## psd-1 (Phosphatidylserine decarboxylase proenzyme, mitochondrial) in Caenorhabditis elegans

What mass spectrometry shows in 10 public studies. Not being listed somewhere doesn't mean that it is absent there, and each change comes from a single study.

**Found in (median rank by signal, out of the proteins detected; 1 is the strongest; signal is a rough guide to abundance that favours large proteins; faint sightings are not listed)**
• L4 larva; #2600 of 6000 (1 study)
• gonad; #1800 of 2500 (1 study)
• whole organism; #2400 of 4500 (2 studies, 2300 to 2500)
• whole body; #2800 of 5200 (5 studies, 2400 to 3400)
• whole animal; #3200 of 5500 (2 studies, 3100 to 3200)

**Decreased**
• day 5 vs day 1 of adulthood, wild type, in whole adult C. elegans worms: 1.9x (n=4)
• daf-2(e1370) vs wild type, both at day 15 of adulthood, in whole adult C. elegans worms: 3x (n=4)